## Proteins of the sham-operated adult mouse kidney (1 to 198 of 2785)

Whole kidneys were taken from adult mice that underwent a sham operation, in which the abdomen is opened and closed without tying off the ureter. These animals serve as controls for the unilateral ureteral obstruction model of renal fibrosis. Proteins were measured by label-free LC-MS/MS.

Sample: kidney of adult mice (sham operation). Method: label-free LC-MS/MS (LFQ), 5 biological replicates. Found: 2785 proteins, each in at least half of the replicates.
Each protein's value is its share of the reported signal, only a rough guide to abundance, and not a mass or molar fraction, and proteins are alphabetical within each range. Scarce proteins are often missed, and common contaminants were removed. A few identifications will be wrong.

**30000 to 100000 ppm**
Hemoglobin subunit beta-1 (Hbb-b1).

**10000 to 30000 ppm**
Peroxisomal acyl-coenzyme A oxidase 1 (Acox1); Acyl-coenzyme A synthetase ACSM2, mitochondrial (Acsm2); Actin, cytoplasmic 2 (Actg1); Albumin (Alb); Fructose-bisphosphate aldolase B (Aldob); Sodium/potassium-transporting ATPase subunit alpha-1 (Atp1a1); ATP synthase F(1) complex subunit alpha, mitochondrial (Atp5f1a); ATP synthase F(1) complex catalytic subunit beta, mitochondrial (Atp5f1b); Catalase (Cat).
Peroxisomal bifunctional enzyme (Ehhadh); Alpha globin 1 (Hba-a1); Probable D-lactate dehydrogenase, mitochondrial (Ldhd).

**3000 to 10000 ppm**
Medium-chain specific acyl-CoA dehydrogenase, mitochondrial (Acadm); Acetyl-CoA acetyltransferase, mitochondrial (Acat1); Aconitate hydratase, mitochondrial (Aco2); N-acyl-aromatic-L-amino acid amidohydrolase (carboxylate-forming) (Acy3); Alcohol dehydrogenase 1 (Adh1); Aldo-keto reductase family 1 member A1 (Akr1a1); Methylmalonate-semialdehyde/malonate-semialdehyde dehydrogenase [acylating], mitochondrial (Aldh6a1); Argininosuccinate synthase (Ass1); Clathrin heavy chain 1 (Cltc); Cytochrome P450 4B1 (Cyp4b1); Elongation factor 1-alpha 1 (Eef1a1); Alpha-enolase (Eno1); Electron transfer flavoprotein subunit alpha, mitochondrial (Etfa); Ezrin (Ezr); Fructose-1,6-bisphosphatase 1 (Fbp1); Glyceraldehyde-3-phosphate dehydrogenase (Gapdh); Glutathione hydrolase 1 proenzyme (Ggt1); Aspartate aminotransferase, mitochondrial (Got2); Glutathione S-transferase Mu 1 (Gstm1); Histone H2B type 1-C/E/G (H2bc4/H2bc18/H2bc9/…); Histone H3.3 (H3-3a/H3-5).
Histone H4 (H4c1); Hemoglobin subunit beta-2 (Hbb-b2); Beta-globin (Hbb-bs); Heat shock protein HSP 90-beta (Hsp90ab1); Heat shock cognate 71 kDa protein (Hspa8); Stress-70 protein, mitochondrial (Hspa9); 60 kDa heat shock protein, mitochondrial (Hspd1); Basement membrane-specific heparan sulfate proteoglycan core protein (Hspg2); Isocitrate dehydrogenase [NADP] cytoplasmic (Idh1); Isocitrate dehydrogenase [NADP], mitochondrial (Idh2); Glycine N-acyltransferase-like protein Keg1 (Keg1); L-lactate dehydrogenase B chain (Ldhb); Low-density lipoprotein receptor-related protein 2 (Lrp2); Malate dehydrogenase, cytoplasmic (Mdh1); Malate dehydrogenase, mitochondrial (Mdh2); Myosin-9 (Myh9); Nucleoside diphosphate kinase B (Nme2); Acyl-coenzyme A diphosphatase NUDT19 (Nudt19); 2-oxoglutarate dehydrogenase complex component E1 (Ogdh); Pyruvate carboxylase, mitochondrial (Pc); Na(+)/H(+) exchange regulatory cofactor NHE-RF3 (Pdzk1).
Phosphoglycerate kinase 1 (Pgk1); Peroxiredoxin-1 (Prdx1); Peroxiredoxin-5, mitochondrial (Prdx5); Succinate dehydrogenase [ubiquinone] flavoprotein subunit, mitochondrial (Sdha); Methanethiol oxidase (Selenbp1/Selenbp2); ADP/ATP translocase 1 (Slc25a4); ADP/ATP translocase 2 (Slc25a5); Long-chain fatty acid transport protein 2 (Slc27a2); Spectrin alpha chain, non-erythrocytic 1 (Sptan1); Serotransferrin (Tf); Triosephosphate isomerase (Tpi1); Cytochrome b-c1 complex subunit 1, mitochondrial (Uqcrc1); Cytochrome b-c1 complex subunit 2, mitochondrial (Uqcrc2).

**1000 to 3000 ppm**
Putative protein-lysine deacylase ABHD14B (Abhd14b); Long-chain specific acyl-CoA dehydrogenase, mitochondrial (Acadl); Short-chain specific acyl-CoA dehydrogenase, mitochondrial (Acads); Very long-chain specific acyl-CoA dehydrogenase, mitochondrial (Acadvl); Cytoplasmic aconitate hydratase (Aco1); Peroxisomal acyl-coenzyme A oxidase 3 (Acox3); Acyl-coenzyme A synthetase ACSM3, mitochondrial (Acsm3); Alpha-actinin-4 (Actn4); Aminoacylase-1 (Acy1); Adenosylhomocysteinase (Ahcy); Apoptosis-inducing factor 1, mitochondrial (Aifm1); Adenylate kinase 4, mitochondrial (Ak4); Aldo-keto reductase family 1 member C21 (Akr1c21); Aflatoxin B1 aldehyde reductase member 2 (Akr7a2); Cytosolic 10-formyltetrahydrofolate dehydrogenase (Aldh1l1); Aldehyde dehydrogenase, mitochondrial (Aldh2); Delta-1-pyrroline-5-carboxylate dehydrogenase, mitochondrial (Aldh4a1); Alpha-aminoadipic semialdehyde dehydrogenase (Aldh7a1); 4-trimethylaminobutyraldehyde dehydrogenase (Aldh9a1); Fructose-bisphosphate aldolase A (Aldoa).
Alpha-methylacyl-CoA racemase (Amacr); Aminopeptidase N (Anpep); Apolipoprotein A-I (Apoa1); Sodium/potassium-transporting ATPase subunit beta-1 (Atp1b1); ATP synthase F(1) complex subunit gamma, mitochondrial (Atp5f1c); ATP synthase peripheral stalk subunit b, mitochondrial (Atp5pb); ATP synthase peripheral stalk subunit d, mitochondrial (Atp5pd); ATP synthase peripheral stalk subunit OSCP, mitochondrial (Atp5po); V-type proton ATPase catalytic subunit A (Atp6v1a); V-type proton ATPase subunit B, brain isoform (Atp6v1b2); D-beta-hydroxybutyrate dehydrogenase, mitochondrial (Bdh1); Serine hydrolase BPHL (Bphl); Complement C3 (C3); Carbonic anhydrase 2 (Ca2); Calreticulin (Calr); Carboxylesterase 1F (Ces1f); Acylcarnitine hydrolase (Ces2c); Choline dehydrogenase, mitochondrial (Chdh); Cytosolic non-specific dipeptidase (Cndp2); Cytochrome c oxidase subunit 4 isoform 1, mitochondrial (Cox4i1).
Cytochrome c oxidase subunit 6C (Cox6c); Peroxisomal carnitine O-octanoyltransferase (Crot); Lambda-crystallin homolog (Cryl1); Quinone oxidoreductase (Cryz); Citrate synthase, mitochondrial (Cs); Cytochrome b5 (Cyb5a); Cytochrome c, somatic (Cycs); Dehydrogenase/reductase SDR family member 4 (Dhrs4); Dihydrolipoyl dehydrogenase, mitochondrial (Dld); Dihydrolipoyllysine-residue succinyltransferase component of 2-oxoglutarate dehydrogenase complex, mitochondrial (Dlst); Enoyl-CoA hydratase, mitochondrial (Echs1); Elongation factor 2 (Eef2); Bifunctional epoxide hydrolase 2 (Ephx2); Electron transfer flavoprotein subunit beta (Etfb); Fumarylacetoacetase (Fah); Fumarate hydratase, mitochondrial (Fh); Filamin-A (Flna); Glycine amidinotransferase, mitochondrial (Gatm); Glycerol kinase (Gk); Glutamate dehydrogenase 1, mitochondrial (Glud1).
Glycine N-acyltransferase (Glyat); Glycerol-3-phosphate dehydrogenase [NAD(+)], cytoplasmic (Gpd1); Glucose-6-phosphate isomerase (Gpi); Glyoxylate reductase/hydroxypyruvate reductase (Grhpr); Histone H1.2 (H1-2); Hydroxyacyl-coenzyme A dehydrogenase, mitochondrial (Hadh); Trifunctional enzyme subunit alpha, mitochondrial (Hadha); Histone H2A type 1-P (Hist1h2ap/Hist1h2ao/Hist1h2an/…); Heterogeneous nuclear ribonucleoproteins A2/B1 (Hnrnpa2b1); Estradiol 17-beta-dehydrogenase 11 (Hsd17b11); Peroxisomal multifunctional enzyme type 2 (Hsd17b4); Heat shock protein HSP 90-alpha (Hsp90aa1); Endoplasmin (Hsp90b1); Endoplasmic reticulum chaperone BiP (Hspa5); 10 kDa heat shock protein, mitochondrial (Hspe1); Isocitrate dehydrogenase [NAD] subunit alpha, mitochondrial (Idh3a); MICOS complex subunit Mic60 (Immt); Isovaleryl-CoA dehydrogenase, mitochondrial (Ivd); Ketohexokinase (Khk); Endoribonuclease LACTB2 (Lactb2).
Cytosol aminopeptidase (Lap3); L-lactate dehydrogenase A chain (Ldha); NADP-dependent malic enzyme (Me1); Cytochrome c oxidase subunit 2 (Mtco2); Mup1; Protein NDRG1 (Ndrg1); Cytochrome c oxidase subunit NDUFA4 (Ndufa4); NADH dehydrogenase [ubiquinone] 1 alpha subcomplex subunit 8 (Ndufa8); NADH-ubiquinone oxidoreductase 75 kDa subunit, mitochondrial (Ndufs1); Na(+)/H(+) exchange regulatory cofactor NHE-RF1 (Nherf1); NAD(P) transhydrogenase, mitochondrial (Nnt); Succinyl-CoA:3-ketoacid coenzyme A transferase 1, mitochondrial (Oxct1); Protein disulfide-isomerase (P4hb); Phosphoenolpyruvate carboxykinase, cytosolic [GTP] (Pck1); Pyruvate dehydrogenase E1 component subunit alpha, somatic form, mitochondrial (Pdha1); Protein disulfide-isomerase A3 (Pdia3); Peroxisomal trans-2-enoyl-CoA reductase (Pecr); Phosphoglycerate mutase 1 (Pgam1); Peroxisomal sarcosine oxidase (Pipox); Pyruvate kinase PKM (Pkm).
Peptidyl-prolyl cis-trans isomerase A (Ppia); Ester hydrolase C11orf54 homolog (Q91V76); 2-iminobutanoate/2-iminopropanoate deaminase (Rida); Sterol carrier protein 2 (Scp2); Succinate dehydrogenase [ubiquinone] iron-sulfur subunit, mitochondrial (Sdhb); Alpha-1-antitrypsin 1-3 (Serpina1c/Serpina1a); Serine protease inhibitor A3K (Serpina3k); Serine hydroxymethyltransferase, mitochondrial (Shmt2); Solute carrier family 25 member 3 (Slc25a3); Superoxide dismutase [Mn], mitochondrial (Sod2); Sorbitol dehydrogenase (Sord); Spectrin beta chain, non-erythrocytic 1 (Sptbn1); Succinate--CoA ligase [ADP-forming] subunit beta, mitochondrial (Sucla2); Succinate--CoA ligase [ADP/GDP-forming] subunit alpha, mitochondrial (Suclg1); Succinate--CoA ligase [GDP-forming] subunit beta, mitochondrial (Suclg2); Triokinase/FMN cyclase (Tkfc); Transketolase (Tkt); Talin-1 (Tln1); Tropomyosin 3, gamma (Tpm3); Tubulin alpha-1B chain (Tuba1b).
Tubulin beta-4B chain (Tubb4b); Elongation factor Tu, mitochondrial (Tufm); UDP-glucuronosyltransferase 3A2 (Ugt3a2); Cytochrome b-c1 complex subunit Rieske, mitochondrial (Uqcrfs1); Vinculin (Vcl); Transitional endoplasmic reticulum ATPase (Vcp); Non-selective voltage-gated ion channel VDAC1 (Vdac1); Villin-1 (Vil1); 14-3-3 protein epsilon (Ywhae); 14-3-3 protein zeta/delta (Ywhaz).

Abundant proximal tubule proteins stand out: the endocytic receptor megalin (Lrp2), fructose-bisphosphate aldolase B, Acsm2, and many mitochondrial and peroxisomal fatty-acid oxidation enzymes such as Ehhadh, Acox1 and catalase. Hemoglobin chains, albumin and serotransferrin rank near the top because the kidney is richly perfused and the tissue retains blood. Values are each protein's share of the total measured signal, not absolute amounts.